**SLC30A1 – Solute carrier family 30 member 1, Sus scrofa [A0A4X1TIE8]**

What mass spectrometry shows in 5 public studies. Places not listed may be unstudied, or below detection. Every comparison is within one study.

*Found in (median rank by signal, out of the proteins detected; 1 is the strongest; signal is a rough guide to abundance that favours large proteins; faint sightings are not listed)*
liver: #1900 of 5600 (1 study)
granulosa cells: #2200 of 4300 (1 study)
pancreatic ductal organoids: #3700 of 8300 (1 study)
caudate nucleus: #3400 of 5100 (1 study)
pancreas: #4600 of 6900 (1 study)